== Annexin (LOC100052045), Equus caballus ==

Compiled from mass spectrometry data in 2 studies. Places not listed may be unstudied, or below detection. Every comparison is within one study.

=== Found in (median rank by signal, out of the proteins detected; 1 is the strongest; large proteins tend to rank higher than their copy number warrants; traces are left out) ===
• articular cartilage — rank 110 of 3000 (1 study)
• deep digital flexor tendon — rank 280 of 3900 (1 study)
• superficial digital flexor tendon — rank 320 of 4600 (1 study)
• common digital extensor tendon — rank 440 of 3800 (1 study)

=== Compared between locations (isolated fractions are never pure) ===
• Equus caballus; deep digital flexor tendon vs common digital extensor tendon: 1.6× higher (n=19)